== BT_4188, Enoyl-[acyl-carrier-protein] reductase, Bacteroides thetaiotaomicron ==

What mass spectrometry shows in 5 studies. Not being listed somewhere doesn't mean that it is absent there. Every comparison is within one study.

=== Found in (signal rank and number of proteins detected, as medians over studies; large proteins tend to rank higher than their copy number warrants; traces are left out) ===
cultured cells (Bacteroides thetaiotaomicron with Agathobacter rectalis) | no. 60 of 2000 (1 study)
cultured cells | no. 98 of 1900 (4 studies, 58 to 130)

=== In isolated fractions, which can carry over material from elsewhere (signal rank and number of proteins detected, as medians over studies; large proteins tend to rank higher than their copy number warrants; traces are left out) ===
cultured cells, membranes | no. 880 of 3200 (1 study)

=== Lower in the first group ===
egg-white protein vs glucose as sole carbon source [Bacteroides thetaiotaomicron VPI-5482 cultures in minimal medium]: 2.6x (n=3)
mucin vs glucose as sole carbon source [Bacteroides thetaiotaomicron VPI-5482 cultures in minimal medium]: 2.7x (n=3)
soy protein vs glucose as sole carbon source [Bacteroides thetaiotaomicron VPI-5482 cultures in minimal medium]: 2.3x (n=3)
yeast protein vs glucose as sole carbon source [Bacteroides thetaiotaomicron VPI-5482 cultures in minimal medium]: 2x (n=3)
rokA (glucokinase) deletion vs wild type [whole cells of Bacteroides thetaiotaomicron VPI-5482]: 2.7x (n=5)
rokA deletion in ppGpp0 background vs ppGpp0 alone [whole cells of Bacteroides thetaiotaomicron VPI-5482]: 3.1x (n=6)